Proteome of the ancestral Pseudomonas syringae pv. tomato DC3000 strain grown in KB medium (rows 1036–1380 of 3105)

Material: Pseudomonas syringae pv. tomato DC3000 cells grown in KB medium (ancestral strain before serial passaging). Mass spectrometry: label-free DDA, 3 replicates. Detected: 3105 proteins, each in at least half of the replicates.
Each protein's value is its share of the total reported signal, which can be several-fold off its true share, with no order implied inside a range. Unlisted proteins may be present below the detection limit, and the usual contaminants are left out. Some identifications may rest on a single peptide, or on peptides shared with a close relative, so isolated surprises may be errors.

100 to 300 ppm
coaD, Phosphopantetheine adenylyltransferase
mnmG, tRNA uridine 5-carboxymethylaminomethyl modification enzyme MnmG
nrdR, Transcriptional repressor NrdR
PSPTO_0138, Probable ATP-binding protein YheS
PSPTO_0144
PSPTO_0799
PSPTO_0805
PSPTO_1246, PhoH-like protein
PSPTO_1489, Xenobiotic reductase, putative
PSPTO_1577, Uncharacterized protein
PSPTO_1852, Mechanosensitive ion channel family protein
PSPTO_2544, Type VI secretion system contractile sheath large subunit
PSPTO_3342, Glycosyl transferase, putative
PSPTO_3597, Ferrous iron transport periplasmic protein EfeO
PSPTO_4642
PSPTO_4906, ferroxidase
PSPTO_4963
PSPTO_4977, Outer membrane efflux protein TolC, putative
PSPTO_5123
PSPTO_5171, Formimidoylglutamate deiminase
PSPTO_5249
rsmH, Ribosomal RNA small subunit methyltransferase H
thyA, Thymidylate synthase

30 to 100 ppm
allA, Ureidoglycolate lyase
apt, Adenine phosphoribosyltransferase
aroC, Chorismate synthase
cobT, Nicotinate-nucleotide--dimethylbenzimidazole phosphoribosyltransferase
csrA3, Translational regulator CsrA 3
cysG, Siroheme synthase
cysS, Cysteine--tRNA ligase
dapE, Succinyl-diaminopimelate desuccinylase
dnaA, Chromosomal replication initiator protein DnaA
engB, Probable GTP-binding protein EngB
eno2, Enolase 2
fabZ, 3-hydroxyacyl-[acyl-carrier-protein] dehydratase FabZ
flgI, Flagellar P-ring protein
ftsK, DNA translocase FtsK
fumC, Fumarate hydratase class II
glgA, Glycogen synthase
gltX, Glutamate--tRNA ligase
glyA1/glyA2, Serine hydroxymethyltransferase 1
gshA, Glutamate--cysteine ligase
guaA, GMP synthase [glutamine-hydrolyzing]
hemC, Porphobilinogen deaminase
hemE, Uroporphyrinogen decarboxylase
hemF, Oxygen-dependent coproporphyrinogen-III oxidase
hisF, Imidazole glycerol phosphate synthase subunit HisF
hisH, Imidazole glycerol phosphate synthase subunit HisH
lepA, Elongation factor 4
maf-2, dTTP/UTP pyrophosphatase
metG, Methionine--tRNA ligase
miaB, tRNA-2-methylthio-N(6)-dimethylallyladenosine synthase
minC, Probable septum site-determining protein MinC
mtnC, Enolase-phosphatase E1
murA, UDP-N-acetylglucosamine 1-carboxyvinyltransferase
murG, UDP-N-acetylglucosamine--N-acetylmuramyl-(pentapeptide) pyrophosphoryl-undecaprenol N-acetylglucosamine transferase
orn, Oligoribonuclease
pgi, Glucose-6-phosphate isomerase
ppc, Phosphoenolpyruvate carboxylase
pqqD, PqqA binding protein
prfA, Peptide chain release factor 1
PSPTOA0009
PSPTO_0037, Helicase domain protein
PSPTO_0066, Oxidative stress regulatory protein OxyR, putative
PSPTO_0105, DNA-binding protein
PSPTO_0141, Lead uptake protein, putative
PSPTO_0145, Gamma carbonic anhydrase family protein
PSPTO_0165, Sulfatase family protein
PSPTO_0169
PSPTO_0182, Lipid A biosynthesis lauroyl acyltransferase, putative
PSPTO_0208, Acetylornithine deacetylase
PSPTO_0281, MvaT DNA-binding domain-containing protein
PSPTO_0303, Response regulator
PSPTO_0323
PSPTO_0327, S1 RNA binding domain protein
PSPTO_0329
PSPTO_0330, Inhibitor of vertebrate lysozyme
PSPTO_0389, Lipoprotein, putative
PSPTO_0391, DUF3010 family protein
PSPTO_0393, Lysozyme inhibitor LprI-like N-terminal domain-containing protein
PSPTO_0409, TldD/PmbA family protein
PSPTO_0448, Glutathione S-transferase, putative
PSPTO_0451, Retropepsin-like aspartic endopeptidase domain-containing protein
PSPTO_0455
PSPTO_0464, Glycine betaine/L-proline ABC transporter, periplasmic substrate-binding protein
PSPTO_0472, Response regulator
PSPTO_0518, Tryptophan 2-monooxygenase
PSPTO_0558, DUF3530 family protein
PSPTO_0568
PSPTO_0569, Autotransporting lipase, GDSL family
PSPTO_0572, Bacteriocin, putative
PSPTO_0583, Uncharacterized protein
PSPTO_0597, OsmC/Ohr family protein
PSPTO_0653, Bacterioferritin
PSPTO_0654
PSPTO_0666, Uncharacterized protein
PSPTO_0677, dTDP-4-dehydrorhamnose reductase
PSPTO_0678, NAD-dependent epimerase/dehydratase family protein
PSPTO_0683, DUF2796 domain-containing protein
PSPTO_0690
PSPTO_0703, Glutathione S-transferase family protein
PSPTO_0737, ATP-dependent protease La domain protein
PSPTO_0801
PSPTO_0825, MYND finger
PSPTO_0914, STAS domain protein
PSPTO_0941
PSPTO_0946, Tellurium resistance protein, putative
PSPTO_0948
PSPTO_0949, DUF1631 domain-containing protein
PSPTO_0956, protein-N(pi)-phosphohistidine--D-fructose phosphotransferase
PSPTO_1025, Membrane-bound lytic murein transglycosylase A
PSPTO_1058, XACb0070 ribbon-helix-helix domain-containing protein
PSPTO_1065, DnaJ domain protein
PSPTO_1076, Transport permease protein
PSPTO_1081
PSPTO_1134, Amino acid ABC transporter, periplasmic amino acid-binding protein
PSPTO_1149, DUF1302 domain-containing protein
PSPTO_1256, Amino acid ABC transporter, permease protein
PSPTO_1258, Amino acid ABC transporter, ATP-binding protein
PSPTO_1290, DNA-binding response regulator
PSPTO_1304, DUF2383 domain-containing protein
PSPTO_1325
PSPTO_1342, Conserved domain protein
PSPTO_1436, Ancillary SecYEG translocon subunit
PSPTO_1453
PSPTO_1493, Methyl-accepting chemotaxis protein
PSPTO_1499, diguanylate cyclase
PSPTO_1529, ArsC family protein
PSPTO_1531, Aminotransferase, classes I and II
PSPTO_1533
PSPTO_1549
PSPTO_1587
PSPTO_1624, Cation/acetate symporter ActP
PSPTO_1633
PSPTO_1690, Uncharacterized protein
PSPTO_1692
PSPTO_1695, Nucleoside triphosphate pyrophosphohydrolase
PSPTO_1716, Alpha-ribazole-5'-phosphate phosphatase, putative
PSPTO_1733
PSPTO_1738, TenA family transcriptional regulator
PSPTO_1740, Oxidoreductase, short chain dehydrogenase/reductase family
PSPTO_1779, Glutamate-pyruvate aminotransferase AlaA
PSPTO_1806, DNA-binding response regulator
PSPTO_1811, Sua5/YciO/YrdC/YwlC family protein
PSPTO_1822
PSPTO_1830
PSPTO_1846
PSPTO_1880, 3-hydroxyisobutyrate dehydrogenase
PSPTO_1882, Peptidase, M20/M25/M40 family
PSPTO_1904, Membrane protein, putative
PSPTO_1910, SH3b domain-containing protein
PSPTO_1913, Carrier domain-containing protein
PSPTO_1944
PSPTO_1956
PSPTO_1972
PSPTO_1976
PSPTO_1993
PSPTO_2020, Uncharacterized protein
PSPTO_2041, Uncharacterized protein
PSPTO_2061, Transglutaminase-like domain protein
PSPTO_2083, Uncharacterized protein
PSPTO_2107, Glycerophosphoryl diester phosphodiesterase, putative
PSPTO_2111
PSPTO_2150, Pyoverdine sidechain peptide synthetase IV, D-Asp-L-Ser component
PSPTO_2172, Transcriptional regulator, LysR family
PSPTO_2179, Mandelate racemase/muconate lactonizing enzyme family protein
PSPTO_2181, Transcriptional regulator, IclR family
PSPTO_2209, Dienelactone hydrolase family protein
PSPTO_2266, Permease, putative
PSPTO_2267, ABC transporter, ATP-binding protein
PSPTO_2270, ErfK/YbiS/YcfS/YnhG family protein
PSPTO_2279
PSPTO_2280
PSPTO_2290, 2-methylaconitate cis-trans isomerase PrpF
PSPTO_2342
PSPTO_2346, 3-dehydroshikimate dehydratase
PSPTO_2374, Uncharacterized protein
PSPTO_2377, Secreted protein
PSPTO_2399
PSPTO_2458, GAD-like domain protein
PSPTO_2475, Methyl-accepting chemotaxis protein
PSPTO_2491, Protein tas
PSPTO_2502, Uncharacterized protein
PSPTO_2506, Lipoprotein, putative
PSPTO_2558
PSPTO_2608, Sco1/SenC family protein
PSPTO_2616, Methyl-accepting chemotaxis protein
PSPTO_2649, SCP domain-containing protein
PSPTO_2712, histidine kinase
PSPTO_2753, HlyD family secretion protein
PSPTO_2779, Endoribonuclease L-PSP family protein
PSPTO_2791, Oxidoreductase, aldo/keto reductase family
PSPTO_2849, Cytochrome c family protein
PSPTO_2870, Virulence factor
PSPTO_2895, Permease of the major facilitator superfamily
PSPTO_2906
PSPTO_2930, ABM domain-containing protein
PSPTO_2931, Gluconolaconase
PSPTO_2939, Uncharacterized protein
PSPTO_3071, ABC transporter, ATP-binding/permease protein
PSPTO_3079, NAD(P)-binding domain-containing protein
PSPTO_3102, TPR domain protein
PSPTO_3107
PSPTO_3115, Lipoprotein
PSPTO_3126, Malto-oligosyltrehalose trehalohydrolase
PSPTO_3129, DUF2934 domain-containing protein
PSPTO_3163, enoyl-CoA hydratase
PSPTO_3180, Lipoprotein, putative
PSPTO_3230, Hemolysin activator protein, HlyB family
PSPTO_3294, Metal-pseudopaline receptor CntO
PSPTO_3330
PSPTO_3337, Uncharacterized protein
PSPTO_3339, DsrF family protein
PSPTO_3361, JmjC domain-containing protein
PSPTO_3364
PSPTO_3460, D-isomer specific 2-hydroxyacid dehydrogenase family protein
PSPTO_3487, DnaK suppressor protein, putative
PSPTO_3501, Transcriptional regulator, RpiR family
PSPTO_3513, PasA protein
PSPTO_3521
PSPTO_3524, Chemotaxis protein CheV, putative
PSPTO_3532, Exopolysaccharide biosythesis protein PslE
PSPTO_3538, Bacterial transferase, hexapeptide repeat protein
PSPTO_3545, ThiJ/PfpI family protein
PSPTO_3554
PSPTO_3577, Methyl-accepting chemotaxis protein
PSPTO_3580, Methyl-accepting chemotaxis protein
PSPTO_3646
PSPTO_3658
PSPTO_3770, FAH family protein
PSPTO_3773, Transcriptional regulator, GntR family
PSPTO_3787, DUF2170 family protein
PSPTO_3803
PSPTO_3824, Deoxyribonuclease, TatD family
PSPTO_3830
PSPTO_3846, Biopolymer transport protein ExbD/TolR family
PSPTO_3883, Histidinol-phosphatase
PSPTO_3885
PSPTO_3905, ATPase, AAA family
PSPTO_3911, Protease II
PSPTO_3913, Putative HNH nuclease YajD
PSPTO_3922
PSPTO_3954, Glycine cleavage system transcriptional repressor
PSPTO_3973
PSPTO_3974
PSPTO_4022, DUF1456 family protein
PSPTO_4068, Transcriptional regulator, AraC family
PSPTO_4098
PSPTO_4114, FAD-dependent protein C-terminal domain-containing protein
PSPTO_4123, Purine nucleoside permease, putative
PSPTO_4166, Cys-tRNA(Pro)/Cys-tRNA(Cys) deacylase
PSPTO_4193, Iron utilization protein, putative
PSPTO_4210
PSPTO_4223
PSPTO_4237, Lipoprotein, putative
PSPTO_4284, Acetyltransferase, GNAT family
PSPTO_4294
PSPTO_4298, Flavin reductase like domain-containing protein
PSPTO_4312, Phosphate transporter
PSPTO_4316
PSPTO_4333, MoxR protein, putative
PSPTO_4374
PSPTO_4381, DUF481 domain-containing protein
PSPTO_4428
PSPTO_4430, Thioesterase domain-containing protein
PSPTO_4448, Arabinose 5-phosphate isomerase
PSPTO_4454
PSPTO_4471
PSPTO_4524, Isocitrate lyase/phosphoenolpyruvate mutase family protein
PSPTO_4534, Peptide ABC transporter, periplasmic peptide-binding protein, putative
PSPTO_4562, Dipeptide ABC transporter, permease protein
PSPTO_4572, ornithine decarboxylase
PSPTO_4582, Cation transporter
PSPTO_4630, Transcriptional regulator, PbsX family
PSPTO_4657, Zinc metallopeptidase, putative
PSPTO_4658, Conserved domain protein
PSPTO_4667, Periplasmic ligand-binding sensor protein
PSPTO_4680
PSPTO_4690
PSPTO_4723, DUF1330 domain-containing protein
PSPTO_4778, Endoribonuclease L-PSP family protein
PSPTO_4782
PSPTO_4791, Glycine zipper family protein
PSPTO_4805, PhoH-like protein
PSPTO_4848, Response regulator
PSPTO_4858
PSPTO_4863, Zinc finger/thioredoxin putative domain-containing protein
PSPTO_4865
PSPTO_4881, Copper chaperone PCu(A)C
PSPTO_4914, Oxidoreductase, short chain dehydrogenase/reductase family
PSPTO_4926, Transglutaminase-like superfamily domain protein
PSPTO_4928, UPF0313 protein PSPTO_4928
PSPTO_4973, ADP-ribose pyrophosphatase
PSPTO_5000
PSPTO_5036, TonB domain protein
PSPTO_5038, Putative pre-16S rRNA nuclease
PSPTO_5045, Twitching motility protein
PSPTO_5058, Aminotransferase, classes I and II
PSPTO_5064, Hydroxypyruvate isomerase, putative
PSPTO_5101, Outer membrane lipoprotein carrier protein LolA
PSPTO_5113, AAA+ ATPase domain-containing protein
PSPTO_5133, Penicillin-binding protein 1A
PSPTO_5142, Gamma-butyrobetaine hydroxylase-like N-terminal domain-containing protein
PSPTO_5156
PSPTO_5167, DUF3999 domain-containing protein
PSPTO_5181, Cystine ABC transporter, permease protein, putative
PSPTO_5182, Cystine ABC transporter, ATP-binding protein, putative
PSPTO_5190, Methyltransferase domain-containing protein
PSPTO_5192, Efflux transporter, RND family, MFP subunit
PSPTO_5225, TIGR02449 family protein
PSPTO_5269
PSPTO_5280
PSPTO_5295, DUF4399 domain-containing protein
PSPTO_5297, DUF2059 domain-containing protein
PSPTO_5310, Glutamine synthetase
PSPTO_5339
PSPTO_5357, Amino acid ABC transporter, ATP-binding protein
PSPTO_5361, Methyltransferase domain-containing protein
PSPTO_5365, Conserved domain protein
PSPTO_5375, Addiction module antidote protein
PSPTO_5452, HAD-superfamily hydrolase
PSPTO_5465, Acetyl-CoA hydrolase/transferase family protein
PSPTO_5490, Putative glucose-6-phosphate 1-epimerase
PSPTO_5511, Biotin carboxylase
PSPTO_5518, SMI1/KNR4 family protein
PSPTO_5645, Uncharacterized protein
PSPTO_5646, Uncharacterized protein
PSPTO_B0033, Uncharacterized protein
PSPTO_B0045, Transcriptional regulator, PbsX family
rhlB, ATP-dependent RNA helicase RhlB
ribH1, 6,7-dimethyl-8-ribityllumazine synthase 1
rnhA, Ribonuclease HI
rnt, Ribonuclease T
rsgA, Small ribosomal subunit biogenesis GTPase RsgA
rsmG, Ribosomal RNA small subunit methyltransferase G
selD, Selenide, water dikinase
speA, Biosynthetic arginine decarboxylase
speE, Polyamine aminopropyltransferase
stbC, Plasmid stability protein StbC
thiE, Thiamine-phosphate synthase
thiG, Thiazole synthase
trmD, tRNA (guanine-N(1)-)-methyltransferase
trpF, N-(5'-phosphoribosyl)anthranilate isomerase
xpt, Xanthine phosphoribosyltransferase
ybeY, Endoribonuclease YbeY